ZEAMMB73_Zm00001d013076 60S ribosomal protein L4-1 in Zea mays [B4F9G0]

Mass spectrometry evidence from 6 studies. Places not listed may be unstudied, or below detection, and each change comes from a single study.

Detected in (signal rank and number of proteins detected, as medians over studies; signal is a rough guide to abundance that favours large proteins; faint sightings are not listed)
- embryo: #520 of 1700 (1 study)
- leaf: #1100 of 1700 (1 study)
- root: #1700 of 3200 (2 studies, 780 to 2600)

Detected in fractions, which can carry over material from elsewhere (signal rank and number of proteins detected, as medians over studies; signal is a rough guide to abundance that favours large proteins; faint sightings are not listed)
- root, soluble fraction: #160 of 1100 (1 study)
- leaf, depleted of abundant proteins: #400 of 2100 (1 study)

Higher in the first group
- PEG osmotic stress vs control in sensitive line [leaves of popcorn maize seedlings of the osmotic-sensitive inbred line 1877-3]: 1.8× (n=3)

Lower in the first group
- callus induced from immature embryo (one month) vs immature embryo [callus induced in culture from immature zygotic embryos of maize Tuxpeño VS-535 vs immature zygotic embryos of maize Tuxpeño VS-535]: quantified only in Immature embryo (n=3)
- callus induced from mature embryo (one month) vs mature embryo [callus induced in culture from mature zygotic embryos of maize Tuxpeño VS-535 vs mature zygotic embryos of maize Tuxpeño VS-535]: 1.5× (n=3)